## Plasma fatty acids in Pirc rats fed naproxen versus control diet

Male F344 Pirc rats carry an Apc mutation and develop intestinal tumours, a model of familial adenomatous polyposis. They were fed a diet with 200 ppm naproxen, a nonsteroidal anti-inflammatory drug that blocks cyclooxygenases, or a control AIN-93G diet for 20 weeks. Plasma fatty acids were then measured by targeted LC-MS/MS.

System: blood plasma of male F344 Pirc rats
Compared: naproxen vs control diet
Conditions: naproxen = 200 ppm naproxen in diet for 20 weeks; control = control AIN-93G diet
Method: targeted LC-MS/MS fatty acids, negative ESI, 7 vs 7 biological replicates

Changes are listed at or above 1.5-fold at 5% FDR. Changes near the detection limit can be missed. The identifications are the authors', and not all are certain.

Of 30 compounds tested, none was higher and 1 lower in “naproxen” than in “control”.

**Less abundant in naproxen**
metabolite,fold
Docosahexaenoic acid,1.6x

Naproxen changed few plasma fatty acids: docosahexaenoic acid was modestly lower (1.6-fold). Arachidonic acid and the other n-6 fatty acids were not among those flagged as changed, which fits a drug that acts on eicosanoid synthesis rather than on the fatty acid pool.